# Protein copy numbers in mouse embryonic stem cell-derived neural progenitors (rows 1–286 of 6294)

Mouse embryonic stem cells were differentiated in culture into neural progenitors of the spinal cord type, using retinoic acid and a Smoothened agonist (SAG) that activates Hedgehog signalling. Whole-cell lysates were analysed by data-independent label-free mass spectrometry. Copy numbers per cell were estimated with the proteomic ruler, which scales protein signal to the histone content expected from the cell's DNA. The study compares these cells with equivalent human progenitors to ask why mouse development runs faster.

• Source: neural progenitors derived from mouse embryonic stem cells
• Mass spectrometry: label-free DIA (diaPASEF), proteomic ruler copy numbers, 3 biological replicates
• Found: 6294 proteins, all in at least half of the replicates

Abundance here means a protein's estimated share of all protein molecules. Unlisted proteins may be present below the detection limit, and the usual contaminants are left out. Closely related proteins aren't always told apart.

| Gene | Protein id | Description | Amount (ppm) |
| --- | --- | --- | --- |
| H4c1 | P62806 | Histone H4 | 30000 |
| H2ac21 | Q64522 | Histone H2A type 2-B | 25000 |
| H2bc1 | P70696 | Histone H2B type 1-A | 15000 |
| Rps28 | P62858 | Small ribosomal subunit protein eS28 | 14000 |
| Ppia | P17742 | Peptidyl-prolyl cis-trans isomerase A | 13000 |
| H1-4 | P43274 | Histone H1.4 | 12000 |
| H2bc7/H2bc14/H2bc3/… | P10853 | Histone H2B type 1-F/J/L | 9300 |
| Mif | P34884 | Macrophage migration inhibitory factor | 9000 |
| H3-5/H3c1/H3c2/… | P02301 | Histone H3.3C | 8800 |
| Ptma | P26350 | Prothymosin alpha | 7800 |
| Sfn/Ywhag/Ywhae/… | O70456 | 14-3-3 protein sigma | 7300 |
| Rps27a | P62983 | Ubiquitin-ribosomal protein eS31 fusion protein | 7200 |
| Rps18 | P62270 | Small ribosomal subunit protein uS13 | 7200 |
| Gapdh | P16858 | Glyceraldehyde-3-phosphate dehydrogenase | 6600 |
| Hspe1 | Q64433 | 10 kDa heat shock protein, mitochondrial | 6300 |
| H1-1 | P43275 | Histone H1.1 | 5800 |
| Rpl23a | P62751 | Large ribosomal subunit protein uL23 | 5600 |
| Rpl27a | P14115 | Large ribosomal subunit protein uL15 | 5200 |
| Actb/Actg1 | P60710 | Actin, cytoplasmic 1 | 5200 |
| Hnrnpa1 | P49312 | Heterogeneous nuclear ribonucleoprotein A1 | 5200 |
| Rps19 | Q9CZX8 | Small ribosomal subunit protein eS19 | 5100 |
| Rps16 | P14131 | Small ribosomal subunit protein uS9 | 5000 |
| Rplp2 | P99027 | Large ribosomal subunit protein P2 | 4900 |
| Ran | P62827 | GTP-binding nuclear protein Ran | 4500 |
| Hnrnpa2b1 | O88569 | Heterogeneous nuclear ribonucleoproteins A2/B1 | 4400 |
| H1-3 | P43277 | Histone H1.3 | 4400 |
| Tmsb10 | Q6ZWY8 | Thymosin beta-10 | 4300 |
| H1-5 | P43276 | Histone H1.5 | 4100 |
| Rps8 | P62242 | Small ribosomal subunit protein eS8 | 4000 |
| Eef1a1 | P10126 | Elongation factor 1-alpha 1 | 4000 |
| Tubb1/Tubb4b/Tubb5/… | A2AQ07 | Tubulin beta-1 chain | 4000 |
| H2ac4/H2ac6/H2ac7/… | C0HKE1 | Histone H2A type 1-B | 4000 |
| Prdx1 | P35700 | Peroxiredoxin-1 | 3900 |
| Rps13 | P62301 | Small ribosomal subunit protein uS15 | 3800 |
| Rpl27 | P61358 | Large ribosomal subunit protein eL27 | 3700 |
| Rps9 | Q6ZWN5 | Small ribosomal subunit protein uS4 | 3700 |
| Pfn1 | P62962 | Profilin-1 | 3600 |
| Rpl36 | P47964 | Large ribosomal subunit protein eL36 | 3500 |
| Rps21 | Q9CQR2 | Small ribosomal subunit protein eS21 | 3500 |
| Rpl31 | P62900 | Large ribosomal subunit protein eL31 | 3500 |
| Eno1 | P17182 | Alpha-enolase | 3400 |
| Rps25 | P62852 | Small ribosomal subunit protein eS25 | 3300 |
| Rps29 | P62274 | Small ribosomal subunit protein uS14 | 3300 |
| Ywhaz | P63101 | 14-3-3 protein zeta/delta | 3300 |
| Rps12 | P63323 | Small ribosomal subunit protein eS12 | 3300 |
| Crabp2 | P22935 | Cellular retinoic acid-binding protein 2 | 3200 |
| Rps3 | P62908 | Small ribosomal subunit protein uS3 | 3200 |
| Nme1 | P15532 | Nucleoside diphosphate kinase A | 3200 |
| Txn | P10639 | Thioredoxin | 3100 |
| Rpl18 | P35980 | Large ribosomal subunit protein eL18 | 3000 |
| Snrpe | P62305 | Small nuclear ribonucleoprotein E | 3000 |
| Hsp90ab1 | P11499 | Heat shock protein HSP 90-beta | 2800 |
| Rpl28 | P41105 | Large ribosomal subunit protein eL28 | 2800 |
| Dbi | P31786 | Acyl-CoA-binding protein | 2800 |
| Tubb5 | P99024 | Tubulin beta-5 chain | 2800 |
| Tuba1c | P68373 | Tubulin alpha-1C chain | 2800 |
| H1-2/H1-4/H1-1/… | P15864 | Histone H1.2 | 2800 |
| Rps14 | P62264 | Small ribosomal subunit protein uS11 | 2700 |
| Rplp1 | P47955 | Large ribosomal subunit protein P1 | 2700 |
| Rps15a | P62245 | Small ribosomal subunit protein uS8 | 2700 |
| Npm1 | Q61937 | Nucleophosmin | 2500 |
| Atp5mf | P56135 | ATP synthase F(0) complex subunit f, mitochondrial | 2500 |
| Hnrnpab | Q99020 | Heterogeneous nuclear ribonucleoprotein A/B | 2500 |
| Hspa8 | P63017 | Heat shock cognate 71 kDa protein | 2500 |
| Rps27l | Q6ZWY3 | Small ribosomal subunit protein eS27-like | 2500 |
| Erh | P84089 | Enhancer of rudimentary homolog | 2500 |
| Pgam1 | Q9DBJ1 | Phosphoglycerate mutase 1 | 2400 |
| Eif5a | P63242 | Eukaryotic translation initiation factor 5A-1 | 2400 |
| Rpl7 | P14148 | Large ribosomal subunit protein uL30 | 2400 |
| Srsf3 | P84104 | Serine/arginine-rich splicing factor 3 | 2400 |
| H2az1/H2az2 | P0C0S6 | Histone H2A.Z | 2300 |
| Rpl35 | Q6ZWV7 | Large ribosomal subunit protein uL29 | 2300 |
| Snrpd2 | P62317 | Small nuclear ribonucleoprotein Sm D2 | 2300 |
| Calm1/Calm2/Calm3 | P0DP26 | Calmodulin-1 | 2300 |
| Sumo2 | P61957 | Small ubiquitin-related modifier 2 | 2200 |
| Tuba3a/Tuba4a | P05214 | Tubulin alpha-3 chain | 2200 |
| Rpl23 | P62830 | Large ribosomal subunit protein uL14 | 2200 |
| Sod1 | P08228 | Superoxide dismutase [Cu-Zn] | 2200 |
| Rpsa | P14206 | Small ribosomal subunit protein uS2 | 2200 |
| Rpl17 | Q9CPR4 | Large ribosomal subunit protein uL22 | 2200 |
| Rpl19 | P84099 | Large ribosomal subunit protein eL19 | 2200 |
| Crabp1 | P62965 | Cellular retinoic acid-binding protein 1 | 2200 |
| Rpl26 | P61255 | Large ribosomal subunit protein uL24 | 2100 |
| Rpl24 | Q8BP67 | Large ribosomal subunit protein eL24 | 2100 |
| Rps11 | P62281 | Small ribosomal subunit protein uS17 | 2100 |
| Rps10 | P63325 | Small ribosomal subunit protein eS10 | 2000 |
| Rpl38 | Q9JJI8 | Large ribosomal subunit protein eL38 | 2000 |
| Rps27/Rps27l | Q6ZWU9 | Small ribosomal subunit protein eS27 | 2000 |
| Fau | P62862 | Ubiquitin-like FUBI-ribosomal protein eS30 fusion protein | 2000 |
| Atp5me | Q06185 | ATP synthase F(0) complex subunit e, mitochondrial | 1900 |
| Rps6 | P62754 | Small ribosomal subunit protein eS6 | 1900 |
| Rpl14 | Q9CR57 | Large ribosomal subunit protein eL14 | 1900 |
| Rpl22 | P67984 | Large ribosomal subunit protein eL22 | 1900 |
| Hspa2/Hspa8 | P17156 | Heat shock-related 70 kDa protein 2 | 1900 |
| Hnrnpc | Q9Z204 | Heterogeneous nuclear ribonucleoproteins C1/C2 | 1900 |
| Rps15 | P62843 | Small ribosomal subunit protein uS19 | 1900 |
| Pkm | P52480 | Pyruvate kinase PKM | 1800 |
| Rpl13 | P47963 | Large ribosomal subunit protein eL13 | 1800 |
| Hmgb2 | P30681 | High mobility group protein B2 | 1800 |
| Timm13 | P62075 | Mitochondrial import inner membrane translocase subunit Tim13 | 1800 |
| Snrpd3 | P62320 | Small nuclear ribonucleoprotein Sm D3 | 1800 |
| Hnrnpa3 | Q8BG05 | Heterogeneous nuclear ribonucleoprotein A3 | 1700 |
| Rbm3 | O89086 | RNA-binding protein 3 | 1700 |
| Eef1g | Q9D8N0 | Elongation factor 1-gamma | 1700 |
| Rpl6 | P47911 | Large ribosomal subunit protein eL6 | 1700 |
| Arhgdia | Q99PT1 | Rho GDP-dissociation inhibitor 1 | 1700 |
| Rpl30 | P62889 | Large ribosomal subunit protein eL30 | 1700 |
| Hmga1 | P17095 | High mobility group protein HMG-I/HMG-Y | 1700 |
| Abracl | Q4KML4 | Costars family protein ABRACL | 1600 |
| Rps7 | P62082 | Small ribosomal subunit protein eS7 | 1600 |
| Rpl11 | Q9CXW4 | Large ribosomal subunit protein uL5 | 1600 |
| Eif4a2/Eif4a1 | P10630 | Eukaryotic initiation factor 4A-II | 1600 |
| Rps3a | P97351 | Small ribosomal subunit protein eS1 | 1600 |
| Rps2 | P25444 | Small ribosomal subunit protein uS5 | 1600 |
| Prdx6 | O08709 | Peroxiredoxin-6 | 1600 |
| Hmgb1 | P63158 | High mobility group protein B1 | 1600 |
| Rps20 | P60867 | Small ribosomal subunit protein uS10 | 1600 |
| Rps24 | P62849 | Small ribosomal subunit protein eS24 | 1500 |
| Rpl13a | P19253 | Large ribosomal subunit protein uL13 | 1500 |
| Cfl1 | P18760 | Cofilin-1 | 1500 |
| Tubb4b/Tubb5/Tubb2a/… | P68372 | Tubulin beta-4B chain | 1500 |
| Snu13 | Q9D0T1 | NHP2-like protein 1 | 1500 |
| Rpl7a | P12970 | Large ribosomal subunit protein eL8 | 1500 |
| Pcbp1 | P60335 | Poly(rC)-binding protein 1 | 1500 |
| Prdx2 | Q61171 | Peroxiredoxin-2 | 1500 |
| Snrpg | P62309 | Small nuclear ribonucleoprotein G | 1500 |
| Rplp0 | P14869 | Large ribosomal subunit protein uL10 | 1400 |
| Slc25a5 | P51881 | ADP/ATP translocase 2 | 1400 |
| Hnrnpk | P61979 | Heterogeneous nuclear ribonucleoprotein K | 1400 |
| Fabp5 | Q05816 | Fatty acid-binding protein 5 | 1400 |
| Rack1 | P68040 | Small ribosomal subunit protein RACK1 | 1400 |
| Pcna | P17918 | Proliferating cell nuclear antigen | 1400 |
| Nme2 | Q01768 | Nucleoside diphosphate kinase B | 1400 |
| Atp5f1b | P56480 | ATP synthase F(1) complex catalytic subunit beta, mitochondrial | 1400 |
| Fus | P56959 | RNA-binding protein FUS | 1400 |
| Rpl12 | P35979 | Large ribosomal subunit protein uL11 | 1400 |
| Ddx39a/Ddx39b | Q8VDW0 | ATP-dependent RNA helicase DDX39A | 1400 |
| Prdx4 | O08807 | Peroxiredoxin-4 | 1300 |
| Ube2i | P63280 | SUMO-conjugating enzyme UBC9 | 1300 |
| Ywhae | P62259 | 14-3-3 protein epsilon | 1300 |
| Slc25a4 | P48962 | ADP/ATP translocase 1 | 1300 |
| Ldha | P06151 | L-lactate dehydrogenase A chain | 1300 |
| Mdh1 | P14152 | Malate dehydrogenase, cytoplasmic | 1300 |
| Srsf1 | Q6PDM2 | Serine/arginine-rich splicing factor 1 | 1300 |
| Pebp1 | P70296 | Phosphatidylethanolamine-binding protein 1 | 1300 |
| Pcbp2 | Q61990 | Poly(rC)-binding protein 2 | 1300 |
| Arf4/Arf1/Arf5/… | P61750 | ADP-ribosylation factor 4 | 1300 |
| Rpl4 | Q9D8E6 | Large ribosomal subunit protein uL4 | 1300 |
| Rpl21 | O09167 | Large ribosomal subunit protein eL21 | 1300 |
| Ranbp1 | P34022 | Ran-specific GTPase-activating protein | 1200 |
| Ube2n | P61089 | Ubiquitin-conjugating enzyme E2 N | 1200 |
| Rpl10a | P53026 | Large ribosomal subunit protein uL1 | 1200 |
| Ufm1 | P61961 | Ubiquitin-fold modifier 1 | 1200 |
| Stmn1 | P54227 | Stathmin | 1200 |
| Hnrnpd | Q60668 | Heterogeneous nuclear ribonucleoprotein D0 | 1200 |
| Park7 | Q99LX0 | Parkinson disease protein 7 homolog | 1200 |
| Rpl5 | P47962 | Large ribosomal subunit protein uL18 | 1200 |
| Acta2/Actc1 | P62737 | Actin, aortic smooth muscle | 1200 |
| Rps26 | P62855 | Small ribosomal subunit protein eS26 | 1200 |
| Ptges3 | Q9R0Q7 | Prostaglandin E synthase 3 | 1200 |
| Rpl15 | Q9CZM2 | Large ribosomal subunit protein eL15 | 1200 |
| Rpl32 | P62911 | Large ribosomal subunit protein eL32 | 1200 |
| Sub1 | P11031 | Activated RNA polymerase II transcriptional coactivator p15 | 1100 |
| Pgk1 | P09411 | Phosphoglycerate kinase 1 | 1100 |
| Cotl1 | Q9CQI6 | Coactosin-like protein | 1100 |
| Mdh2 | P08249 | Malate dehydrogenase, mitochondrial | 1100 |
| Tpt1 | P63028 | Translationally-controlled tumor protein | 1100 |
| Dhfr | P00375 | Dihydrofolate reductase | 1100 |
| Rps4x | P62702 | Small ribosomal subunit protein eS4 | 1100 |
| Eif4a1 | P60843 | Eukaryotic initiation factor 4A-I | 1100 |
| Tpi1 | P17751 | Triosephosphate isomerase | 1100 |
| Rps5 | P97461 | Small ribosomal subunit protein uS7 | 1100 |
| Pdia3 | P27773 | Protein disulfide-isomerase A3 | 1100 |
| Rpl36a | P83882 | Large ribosomal subunit protein eL42 | 1100 |
| Glo1 | Q9CPU0 | Lactoylglutathione lyase | 1100 |
| Cox5b | P19536 | Cytochrome c oxidase subunit 5B, mitochondrial | 1100 |
| Banf1 | O54962 | Barrier-to-autointegration factor | 1100 |
| Rpl10 | Q6ZWV3 | Large ribosomal subunit protein uL16 | 1100 |
| Hmgb3 | O54879 | High mobility group protein B3 | 1000 |
| Rpl8 | P62918 | Large ribosomal subunit protein uL2 | 1000 |
| Snrpf | P62307 | Small nuclear ribonucleoprotein F | 1000 |
| Lsm4 | Q9QXA5 | U6 snRNA-associated Sm-like protein LSm4 | 1000 |
| Rps23 | P62267 | Small ribosomal subunit protein uS12 | 1000 |
| Gng2 | P63213 | Guanine nucleotide-binding protein G(I)/G(S)/G(O) subunit gamma-2 | 1000 |
| Anp32b | Q9EST5 | Acidic leucine-rich nuclear phosphoprotein 32 family member B | 1000 |
| Rpl34 | Q9D1R9 | Large ribosomal subunit protein eL34 | 990 |
| Lsm6 | P62313 | U6 snRNA-associated Sm-like protein LSm6 | 990 |
| Eif1/Eif1b | P48024 | Eukaryotic translation initiation factor 1 | 980 |
| Trmt112 | Q9DCG9 | Multifunctional methyltransferase subunit TRM112-like protein | 980 |
| Ncl | P09405 | Nucleolin | 980 |
| Phb1 | P67778 | Prohibitin 1 | 980 |
| Fkbp1a | P26883 | Peptidyl-prolyl cis-trans isomerase FKBP1A | 970 |
| Nap1l1 | P28656 | Nucleosome assembly protein 1-like 1 | 960 |
| Rpl35a | O55142 | Large ribosomal subunit protein eL33 | 940 |
| Pafah1b2 | Q61206 | Platelet-activating factor acetylhydrolase IB subunit alpha2 | 930 |
| Dynll1/Dynll2 | P63168 | Dynein light chain 1, cytoplasmic | 920 |
| Eef1d | P57776 | Elongation factor 1-delta | 920 |
| Ckb | Q04447 | Creatine kinase B-type | 920 |
| Ddt | O35215 | D-dopachrome decarboxylase | 910 |
| Atp5f1a | Q03265 | ATP synthase F(1) complex subunit alpha, mitochondrial | 910 |
| Igf2bp1 | O88477 | Insulin-like growth factor 2 mRNA-binding protein 1 | 910 |
| Psma7 | Q9Z2U0 | Proteasome subunit alpha type-7 | 890 |
| Dynlrb1 | P62627 | Dynein light chain roadblock-type 1 | 890 |
| Atp5po | Q9DB20 | ATP synthase peripheral stalk subunit OSCP, mitochondrial | 890 |
| Hspa5 | P20029 | Endoplasmic reticulum chaperone BiP | 890 |
| Ndufa4 | Q62425 | Cytochrome c oxidase subunit NDUFA4 | 890 |
| Stip1 | Q60864 | Stress-induced-phosphoprotein 1 | 880 |
| Rbx1 | P62878 | E3 ubiquitin-protein ligase RBX1 | 870 |
| Arpp19 | P56212 | cAMP-regulated phosphoprotein 19 | 870 |
| Hsp90aa1 | P07901 | Heat shock protein HSP 90-alpha | 870 |
| Slc25a3 | Q8VEM8 | Solute carrier family 25 member 3 | 870 |
| Capzb | P47757 | F-actin-capping protein subunit beta | 850 |
| Set | Q9EQU5 | Protein SET | 850 |
| Dstn | Q9R0P5 | Destrin | 840 |
| Ssb | P32067 | Lupus La protein homolog | 840 |
| Ywhaq | P68254 | 14-3-3 protein theta | 830 |
| Sec61g | P60060 | Protein transport protein Sec61 subunit gamma | 830 |
| Rpl3 | P27659 | Large ribosomal subunit protein uL3 | 830 |
| Eef1b | O70251 | Elongation factor 1-beta | 830 |
| Atp5f1d | Q9D3D9 | ATP synthase F(1) complex subunit delta, mitochondrial | 820 |
| Pgrmc1 | O55022 | Membrane-associated progesterone receptor component 1 | 820 |
| Rbmx | Q9WV02 | RNA-binding motif protein, X chromosome | 810 |
| Rpl18a | P62717 | Large ribosomal subunit protein eL20 | 810 |
| Ube2v2 | Q9D2M8 | Ubiquitin-conjugating enzyme E2 variant 2 | 810 |
| Aprt | P08030 | Adenine phosphoribosyltransferase | 810 |
| Alyref | O08583 | THO complex subunit 4 | 800 |
| Nudc | O35685 | Nuclear migration protein nudC | 790 |
| Atp5pf | P97450 | ATP synthase peripheral stalk subunit F6, mitochondrial | 790 |
| Srsf7 | Q8BL97 | Serine/arginine-rich splicing factor 7 | 790 |
| Rac1 | P63001 | Ras-related C3 botulinum toxin substrate 1 | 780 |
| Rab1a | P62821 | Ras-related protein Rab-1A | 770 |
| Hsbp1 | Q9CQZ1 | Heat shock factor-binding protein 1 | 760 |
| Sec61b | Q9CQS8 | Protein transport protein Sec61 subunit beta | 760 |
| Eif1ax | Q8BMJ3 | Eukaryotic translation initiation factor 1A, X-chromosomal | 760 |
| Cox6c | Q9CPQ1 | Cytochrome c oxidase subunit 6C | 760 |
| Ahcy | P50247 | Adenosylhomocysteinase | 760 |
| C1qbp | O35658 | Complement component 1 Q subcomponent-binding protein, mitochondrial | 760 |
| Rpl29 | P47915 | Large ribosomal subunit protein eL29 | 750 |
| Vim | P20152 | Vimentin | 750 |
| Lrrc59 | Q922Q8 | Leucine-rich repeat-containing protein 59 | 740 |
| Ybx1 | P62960 | Y-box-binding protein 1 | 740 |
| Hnrnpu | Q8VEK3 | Heterogeneous nuclear ribonucleoprotein U | 740 |
| Tbca | P48428 | Tubulin-specific chaperone A | 730 |
| Hint1 | P70349 | Adenosine 5'-monophosphoramidase HINT1 | 730 |
| Cycs | P62897 | Cytochrome c, somatic | 730 |
| Fbl | P35550 | rRNA 2'-O-methyltransferase fibrillarin | 730 |
| Txndc17 | Q9CQM5 | Thioredoxin domain-containing protein 17 | 730 |
| Arpc4 | P59999 | Actin-related protein 2/3 complex subunit 4 | 720 |
| Elavl1 | P70372 | ELAV-like protein 1 | 710 |
| Rhoc/Rhoa | Q62159 | Rho-related GTP-binding protein RhoC | 710 |
| Marcksl1 | P28667 | MARCKS-related protein | 710 |
| Pa2g4 | P50580 | Proliferation-associated protein 2G4 | 700 |
| Eny2 | Q9JIX0 | Transcription and mRNA export factor ENY2 | 700 |
| Cnbp | P53996 | CCHC-type zinc finger nucleic acid binding protein | 700 |
| Blmh | Q8R016 | Bleomycin hydrolase | 700 |
| Pabpc1 | P29341 | Polyadenylate-binding protein 1 | 690 |
| Cct8 | P42932 | T-complex protein 1 subunit theta | 690 |
| Lsm2 | O35900 | U6 snRNA-associated Sm-like protein LSm2 | 690 |
| Eef2 | P58252 | Elongation factor 2 | 690 |
| Atp5if1 | O35143 | ATPase inhibitor, mitochondrial | 690 |
| Hnrnpdl | Q9Z130 | Heterogeneous nuclear ribonucleoprotein D-like | 690 |
| Ube2d3/Ube2d2 | P61079 | Ubiquitin-conjugating enzyme E2 D3 | 680 |
| Sumo1 | P63166 | Small ubiquitin-related modifier 1 | 680 |
| Psma6 | Q9QUM9 | Proteasome subunit alpha type-6 | 670 |
| Raly | Q64012 | RNA-binding protein Raly | 670 |
| Lsm8 | Q6ZWM4 | U6 snRNA-associated Sm-like protein LSm8 | 670 |
| Ywhab | Q9CQV8 | 14-3-3 protein beta/alpha | 670 |
| Marcks | P26645 | Myristoylated alanine-rich C-kinase substrate | 670 |
| Cct3 | P80318 | T-complex protein 1 subunit gamma | 670 |
| H1-0 | P10922 | Histone H1.0 | 670 |
| Tuba4a | P68368 | Tubulin alpha-4A chain | 660 |
| Idi1 | P58044 | Isopentenyl-diphosphate Delta-isomerase 1 | 660 |
| Cct6a | P80317 | T-complex protein 1 subunit zeta | 660 |
| Sarnp | Q9D1J3 | SAP domain-containing ribonucleoprotein | 650 |
| Bax | Q07813 | Apoptosis regulator BAX | 650 |
| Anp32a | O35381 | Acidic leucine-rich nuclear phosphoprotein 32 family member A | 640 |
| Tagln2 | Q9WVA4 | Transgelin-2 | 640 |
| Hspd1 | P63038 | 60 kDa heat shock protein, mitochondrial | 640 |
| Prmt1 | Q9JIF0 | Protein arginine N-methyltransferase 1 | 640 |
| Rpl37a | P61514 | Large ribosomal subunit protein eL43 | 630 |
| Fkbp4 | P30416 | Peptidyl-prolyl cis-trans isomerase FKBP4 | 630 |
| Pfdn6 | Q03958 | Prefoldin subunit 6 | 630 |
| Ptbp1 | P17225 | Polypyrimidine tract-binding protein 1 | 620 |
| Pdcd5 | P56812 | Programmed cell death protein 5 | 620 |
| Timm8a1 | Q9WVA2 | Mitochondrial import inner membrane translocase subunit Tim8 A | 620 |
| Snrpd1 | P62315 | Small nuclear ribonucleoprotein Sm D1 | 620 |

Values are each protein's share of total estimated protein copies per cell, not absolute amounts. Histones lead the list, as expected for fast-dividing cells and for a ruler that is anchored on histone signal. Ribosomal proteins, glycolytic enzymes such as GAPDH and alpha-enolase, and cytoskeletal proteins fill much of the rest, in line with proliferating progenitors with high translational activity. Cellular retinoic acid-binding protein 2 ranks high, fitting cells grown with retinoic acid.